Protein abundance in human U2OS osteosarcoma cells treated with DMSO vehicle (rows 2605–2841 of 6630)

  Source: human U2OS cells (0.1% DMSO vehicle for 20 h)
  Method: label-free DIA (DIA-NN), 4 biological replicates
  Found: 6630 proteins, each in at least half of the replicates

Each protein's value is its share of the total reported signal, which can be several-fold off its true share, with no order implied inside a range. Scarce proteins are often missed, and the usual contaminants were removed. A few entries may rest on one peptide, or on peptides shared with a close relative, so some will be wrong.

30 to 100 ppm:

| gene | accession | protein name |
| --- | --- | --- |
| AAGAB | Q6PD74 | Alpha- and gamma-adaptin-binding protein p34 |
| AAK1 | Q2M2I8 | AP2-associated protein kinase 1 |
| ABHD12 | Q8N2K0 | Lysophosphatidylserine lipase ABHD12 |
| ABRAXAS2 | Q15018 | BRISC complex subunit Abraxas 2 |
| ACAA1 | P09110 | 3-ketoacyl-CoA thiolase, peroxisomal |
| ACAD10 | Q6JQN1 | Acyl-CoA dehydrogenase family member 10 |
| ACBD3 | Q9H3P7 | Golgi resident protein GCP60 |
| ACSS2 | Q9NR19 | Acetyl-coenzyme A synthetase, cytoplasmic |
| ACTR1B | P42025 | Beta-centractin |
| ADI1 | Q9BV57 | Acireductone dioxygenase |
| ADPGK | Q9BRR6 | ADP-dependent glucokinase |
| AFDN | P55196 | Afadin |
| AKAP12 | Q02952 | A-kinase anchor protein 12 |
| ALDH3A2 | P51648 | Aldehyde dehydrogenase family 3 member A2 |
| AQR | O60306 | RNA helicase aquarius |
| ARF5 | P84085 | ADP-ribosylation factor 5 |
| ARHGAP12 | Q8IWW6 | Rho GTPase-activating protein 12 |
| ARMC1 | Q9NVT9 | Armadillo repeat-containing protein 1 |
| ARMCX2 | Q7L311 | Armadillo repeat-containing X-linked protein 2 |
| ARMCX3 | Q9UH62 | Armadillo repeat-containing X-linked protein 3 |
| ASL | P04424 | Argininosuccinate lyase |
| ATAD3A | Q9NVI7 | ATPase family AAA domain-containing protein 3A |
| ATG3 | Q9NT62 | Ubiquitin-like-conjugating enzyme ATG3 |
| ATP5PF | P18859 | ATP synthase peripheral stalk subunit F6, mitochondrial |
| AVL9 | Q8NBF6 | Late secretory pathway protein AVL9 homolog |
| BCAT2 | O15382 | Branched-chain-amino-acid aminotransferase, mitochondrial |
| CA2 | P00918 | Carbonic anhydrase 2 |
| CAB39 | Q9Y376 | Calcium-binding protein 39 |
| CADM3 | Q8N126 | Cell adhesion molecule 3 |
| CCDC43 | Q96MW1 | Coiled-coil domain-containing protein 43 |
| CCDC47 | Q96A33 | PAT complex subunit CCDC47 |
| CCNYL1 | Q8N7R7 | Cyclin-Y-like protein 1 |
| CDC123 | O75794 | Translation initiation factor eIF2 assembly protein |
| CDC27 | P30260 | Cell division cycle protein 27 homolog |
| CDC73 | Q6P1J9 | Parafibromin |
| CDK7 | P50613 | Cyclin-dependent kinase 7 |
| CEBPZ | Q03701 | CCAAT/enhancer-binding protein zeta |
| CEPT1 | Q9Y6K0 | Choline/ethanolaminephosphotransferase 1 |
| CGGBP1 | Q9UFW8 | CGG triplet repeat-binding protein 1 |
| CHCHD4 | Q8N4Q1 | Mitochondrial intermembrane space import and assembly protein 40 |
| CKS1B | P61024 | Cyclin-dependent kinases regulatory subunit 1 |
| CLASP2 | O75122 | CLIP-associating protein 2 |
| COASY | Q13057 | Bifunctional coenzyme A synthase |
| COMMD5 | Q9GZQ3 | COMM domain-containing protein 5 |
| COMMD7 | Q86VX2 | COMM domain-containing protein 7 |
| COQ6 | Q9Y2Z9 | Ubiquinone biosynthesis monooxygenase COQ6, mitochondrial |
| CRABP2 | P29373 | Cellular retinoic acid-binding protein 2 |
| CTBP2 | P56545 | C-terminal-binding protein 2 |
| CTNNBL1 | Q8WYA6 | Beta-catenin-like protein 1 |
| DAPK3 | O43293 | Death-associated protein kinase 3 |
| DCAF16 | Q9NXF7 | DDB1- and CUL4-associated factor 16 |
| DDRGK1 | Q96HY6 | DDRGK domain-containing protein 1 |
| DIAPH1 | O60610 | Protein diaphanous homolog 1 |
| DNM1 | Q05193 | Dynamin-1 |
| DPF2 | Q92785 | Zinc finger protein ubi-d4 |
| EEA1 | Q15075 | Early endosome antigen 1 |
| EHBP1L1 | Q8N3D4 | EH domain-binding protein 1-like protein 1 |
| ELOVL5 | Q9NYP7 | Very long chain fatty acid elongase 5 |
| ENDOD1 | O94919 | Endonuclease domain-containing 1 protein |
| EPN1 | Q9Y6I3 | Epsin-1 |
| ERI3 | O43414 | ERI1 exoribonuclease 3 |
| ERLIN1 | O75477 | Erlin-1 |
| FAM120A | Q9NZB2 | Constitutive coactivator of PPAR-gamma-like protein 1 |
| FARP1 | Q9Y4F1 | FERM, ARHGEF and pleckstrin domain-containing protein 1 |
| FBXO22 | Q8NEZ5 | F-box only protein 22 |
| FDX1 | P10109 | Adrenodoxin, mitochondrial |
| FLOT1 | O75955 | Flotillin-1 |
| FOXK2 | Q01167 | Forkhead box protein K2 |
| FRMD8 | Q9BZ67 | FERM domain-containing protein 8 |
| FXR2 | P51116 | RNA-binding protein FXR2 |
| GATD1 | Q8NB37 | Glutamine amidotransferase-like class 1 domain-containing protein 1 |
| GOLGB1 | Q14789 | Golgin subfamily B member 1 |
| GOLPH3 | Q9H4A6 | Golgi phosphoprotein 3 |
| GOLT1B | Q9Y3E0 | Vesicle transport protein GOT1B |
| GSTT1 | P30711 | Glutathione S-transferase theta-1 |
| GTF2B | Q00403 | Transcription initiation factor IIB |
| GTF2F1 | P35269 | General transcription factor IIF subunit 1 |
| GTF2I | P78347 | General transcription factor II-I |
| GTF3C1 | Q12789 | General transcription factor 3C polypeptide 1 |
| GTF3C3 | Q9Y5Q9 | General transcription factor 3C polypeptide 3 |
| HARS2 | P49590 | Histidine--tRNA ligase, mitochondrial |
| HECTD1 | Q9ULT8 | E3 ubiquitin-protein ligase HECTD1 |
| HERC4 | Q5GLZ8 | Probable E3 ubiquitin-protein ligase HERC4 |
| HEXA | P06865 | Beta-hexosaminidase subunit alpha |
| HEXIM1 | O94992 | Protein HEXIM1 |
| HNRNPLL | Q8WVV9 | Heterogeneous nuclear ribonucleoprotein L-like |
| HSF1 | Q00613 | Heat shock factor protein 1 |
| HSPA13 | P48723 | Heat shock 70 kDa protein 13 |
| IK | Q13123 | Protein Red |
| ILVBL | A1L0T0 | 2-hydroxyacyl-CoA lyase 2 |
| IPO11 | Q9UI26 | Importin-11 |
| IQGAP3 | Q86VI3 | Ras GTPase-activating-like protein IQGAP3 |
| IRF2BPL | Q9H1B7 | Probable E3 ubiquitin-protein ligase IRF2BPL |
| ITGB5 | P18084 | Integrin beta-5 |
| KHDRBS3 | O75525 | KH domain-containing, RNA-binding, signal transduction-associated protein 3 |
| KIF23 | Q02241 | Kinesin-like protein KIF23 |
| KIFC1 | Q9BW19 | Kinesin-like protein KIFC1 |
| L2HGDH | Q9H9P8 | L-2-hydroxyglutarate dehydrogenase, mitochondrial |
| LAMA5 | O15230 | Laminin subunit alpha-5 |
| LAMTOR3 | Q9UHA4 | Ragulator complex protein LAMTOR3 |
| LARP4 | Q71RC2 | La-related protein 4 |
| LARP7 | Q4G0J3 | La-related protein 7 |
| LMAN2L | Q9H0V9 | VIP36-like protein |
| LMO7 | Q8WWI1 | LIM domain only protein 7 |
| LOC128706665 | LOC128706665 |  |
| LRRC20 | Q8TCA0 | Leucine-rich repeat-containing protein 20 |
| LSM2 | Q9Y333 | U6 snRNA-associated Sm-like protein LSm2 |
| MACROD1 | Q9BQ69 | ADP-ribose glycohydrolase MACROD1 |
| MED20 | Q9H944 | Mediator of RNA polymerase II transcription subunit 20 |
| MPHOSPH6 | Q99547 | M-phase phosphoprotein 6 |
| MPP2 | Q14168 | MAGUK p55 subfamily member 2 |
| MRFAP1 | Q9Y605 | MORF4 family-associated protein 1 |
| MRPL3 | P09001 | Large ribosomal subunit protein uL3m |
| MRPL4 | Q9BYD3 | Large ribosomal subunit protein uL4m |
| MRPL44 | Q9H9J2 | Large ribosomal subunit protein mL44 |
| MRPL58 | Q14197 | Large ribosomal subunit protein mL62 |
| MRPS12 | O15235 | Small ribosomal subunit protein uS12m |
| MRPS15 | P82914 | Small ribosomal subunit protein uS15m |
| MRPS33 | Q9Y291 | Small ribosomal subunit protein mS33 |
| NCBP2 | P52298 | Nuclear cap-binding protein subunit 2 |
| NCDN | Q9UBB6 | Neurochondrin |
| NCEH1 | Q6PIU2 | Neutral cholesterol ester hydrolase 1 |
| NCOA5 | Q9HCD5 | Nuclear receptor coactivator 5 |
| NDN | Q99608 | Necdin |
| NDUFA4L2 | Q9NRX3 | NADH dehydrogenase [ubiquinone] 1 alpha subcomplex subunit 4-like 2 |
| NDUFAB1 | O14561 | Acyl carrier protein, mitochondrial |
| NDUFB4 | O95168 | NADH dehydrogenase [ubiquinone] 1 beta subcomplex subunit 4 |
| NDUFB6 | O95139 | NADH dehydrogenase [ubiquinone] 1 beta subcomplex subunit 6 |
| NDUFS8 | O00217 | NADH dehydrogenase [ubiquinone] iron-sulfur protein 8, mitochondrial |
| NECAP1 | Q8NC96 | Adaptin ear-binding coat-associated protein 1 |
| NELFE | P18615 | Negative elongation factor E |
| NEXN | Q0ZGT2 | Nexilin |
| NFYC | Q13952 | Nuclear transcription factor Y subunit gamma |
| NHP2 | Q9NX24 | H/ACA ribonucleoprotein complex subunit 2 |
| NHSL3 | Q9P206 | NHS-like protein 3 |
| NISCH | Q9Y2I1 | Nischarin |
| NIT1 | Q86X76 | Deaminated glutathione amidase |
| NIT2 | Q9NQR4 | Omega-amidase NIT2 |
| NR2C2 | P49116 | Nuclear receptor subfamily 2 group C member 2 |
| NRAS | P01111 | GTPase NRas |
| NUBP2 | Q9Y5Y2 | Cytosolic Fe-S cluster assembly factor NUBP2 |
| NUP210 | Q8TEM1 | Nuclear pore membrane glycoprotein 210 |
| NUP37 | Q8NFH4 | Nucleoporin Nup37 |
| OGFOD1 | Q8N543 | Prolyl 3-hydroxylase OGFOD1 |
| OGFR | Q9NZT2 | Opioid growth factor receptor |
| PACS1 | Q6VY07 | Phosphofurin acidic cluster sorting protein 1 |
| PCID2 | Q5JVF3 | PCI domain-containing protein 2 |
| PHACTR4 | Q8IZ21 | Phosphatase and actin regulator 4 |
| PHF3 | Q92576 | PHD finger protein 3 |
| PNPO | Q9NVS9 | Pyridoxine-5'-phosphate oxidase |
| POLA2 | Q14181 | DNA polymerase alpha subunit B |
| POLE | Q07864 | DNA polymerase epsilon catalytic subunit A |
| PPA2 | Q9H2U2 | Inorganic pyrophosphatase 2, mitochondrial |
| PPIC | P45877 | Peptidyl-prolyl cis-trans isomerase C |
| PPIE | Q9UNP9 | Peptidyl-prolyl cis-trans isomerase E |
| PPM1F | P49593 | Protein phosphatase 1F |
| PPP2R1B | P30154 | Serine/threonine-protein phosphatase 2A 65 kDa regulatory subunit A beta isoform |
| PRKAG1 | P54619 | 5'-AMP-activated protein kinase subunit gamma-1 |
| PRPF4 | O43172 | U4/U6 small nuclear ribonucleoprotein Prp4 |
| PRRC2A | P48634 | Protein PRRC2A |
| PRXL2B | Q8TBF2 | Prostamide/prostaglandin F synthase |
| PSMG1 | O95456 | Proteasome assembly chaperone 1 |
| PTBP2 | Q9UKA9 | Polypyrimidine tract-binding protein 2 |
| PUM1 | Q14671 | Pumilio homolog 1 |
| PWP1 | Q13610 | Periodic tryptophan protein 1 homolog |
| RAB35 | Q15286 | Ras-related protein Rab-35 |
| RAC2 | P15153 | Ras-related C3 botulinum toxin substrate 2 |
| RAF1 | P04049 | RAF proto-oncogene serine/threonine-protein kinase |
| RAI14 | Q9P0K7 | Ankycorbin |
| RAP1A | P62834 | Ras-related protein Rap-1A |
| RING1 | Q06587 | E3 ubiquitin-protein ligase RING1 |
| RNF114 | Q9Y508 | E3 ubiquitin-protein ligase RNF114 |
| RPP30 | P78346 | Ribonuclease P protein subunit p30 |
| SACM1L | Q9NTJ5 | Phosphatidylinositol-3-phosphatase SAC1 |
| SART3 | Q15020 | Spliceosome associated factor 3, U4/U6 recycling protein |
| SCRN3 | Q0VDG4 | Secernin-3 |
| SDSL | Q96GA7 | Serine dehydratase-like |
| SEL1L | Q9UBV2 | Protein sel-1 homolog 1 |
| SKIC3 | Q6PGP7 | Superkiller complex protein 3 |
| SLC25A15 | Q9Y619 | Mitochondrial ornithine transporter 1 |
| SLC30A7 | Q8NEW0 | Zinc transporter 7 |
| SNCG | O76070 | Gamma-synuclein |
| SNRNP40 | Q96DI7 | U5 small nuclear ribonucleoprotein 40 kDa protein |
| SOX9 | P48436 | Transcription factor SOX-9 |
| SPATA20 | Q8TB22 | Spermatogenesis-associated protein 20 |
| SPTLC2 | O15270 | Serine palmitoyltransferase 2 |
| SQLE | Q14534 | Squalene monooxygenase |
| SRSF10 | O75494 | Serine/arginine-rich splicing factor 10 |
| STK10 | O94804 | Serine/threonine-protein kinase 10 |
| STXBP2 | Q15833 | Syntaxin-binding protein 2 |
| SUGP1 | Q8IWZ8 | SURP and G-patch domain-containing protein 1 |
| SURF6 | O75683 | Surfeit locus protein 6 |
| SYNGR1 | O43759 | Synaptogyrin-1 |
| TACC3 | Q9Y6A5 | Transforming acidic coiled-coil-containing protein 3 |
| TAF15 | Q92804 | TATA-binding protein-associated factor 2N |
| TBC1D23 | Q9NUY8 | TBC1 domain family member 23 |
| TEP1 | Q99973 | Telomerase protein component 1 |
| THG1L | Q9NWX6 | Probable tRNA(His) guanylyltransferase |
| THOC1 | Q96FV9 | THO complex subunit 1 |
| TIA1 | P31483 | Cytotoxic granule associated RNA binding protein TIA1 |
| TIMM21 | Q9BVV7 | Mitochondrial import inner membrane translocase subunit Tim21 |
| TKFC | Q3LXA3 | Triokinase/FMN cyclase |
| TMEM11 | P17152 | Transmembrane protein 11, mitochondrial |
| TMEM123 | Q8N131 | Porimin |
| TMEM160 | Q9NX00 | Transmembrane protein 160 |
| TMEM245 | Q9H330 | Transmembrane protein 245 |
| TMEM30A | Q9NV96 | Cell cycle control protein 50A |
| TMX2 | Q9Y320 | Thioredoxin-related transmembrane protein 2 |
| TNS1 | Q9HBL0 | Tensin-1 |
| TOE1 | Q96GM8 | Target of EGR1 protein 1 |
| TRIOBP | Q9H2D6 | TRIO and F-actin-binding protein |
| TRMT1 | Q9NXH9 | tRNA (guanine(26)-N(2))-dimethyltransferase |
| UAP1 | Q16222 | UDP-N-acetylhexosamine pyrophosphorylase |
| UBAP1 | Q9NZ09 | Ubiquitin-associated protein 1 |
| UBE2G2 | P60604 | Ubiquitin-conjugating enzyme E2 G2 |
| UBE2O | Q9C0C9 | (E3-independent) E2 ubiquitin-conjugating enzyme |
| UBE2S | Q16763 | Ubiquitin-conjugating enzyme E2 S |
| UBL7 | Q96S82 | Ubiquitin-like protein 7 |
| UBQLN4 | Q9NRR5 | Ubiquilin-4 |
| UBXN6 | Q9BZV1 | UBX domain-containing protein 6 |
| UBXN7 | O94888 | UBX domain-containing protein 7 |
| UHRF1 | Q96T88 | E3 ubiquitin-protein ligase UHRF1 |
| UQCRFS1 | P47985 | Cytochrome b-c1 complex subunit Rieske, mitochondrial |
| USP11 | P51784 | Ubiquitin carboxyl-terminal hydrolase 11 |
| VIRMA | Q69YN4 | Protein virilizer homolog |
| VPS33A | Q96AX1 | Vacuolar protein sorting-associated protein 33A |
| VWA8 | A3KMH1 | von Willebrand factor A domain-containing protein 8 |
| WDR55 | Q9H6Y2 | WD repeat-containing protein 55 |
| WDR70 | Q9NW82 | WD repeat-containing protein 70 |
| XPO6 | Q96QU8 | Exportin-6 |
| YIPF4 | Q9BSR8 | Protein YIPF4 |
| ZC3H7B | Q9UGR2 | Zinc finger CCCH domain-containing protein 7B |
| ZFR | Q96KR1 | Zinc finger RNA-binding protein |
| ZFYVE1 | Q9HBF4 | Zinc finger FYVE domain-containing protein 1 |
| ZNF148 | Q9UQR1 | Zinc finger protein 148 |
| ZNF574 | Q6ZN55 | Zinc finger protein 574 |
| ZNF622 | Q969S3 | Cytoplasmic 60S subunit biogenesis factor ZNF622 |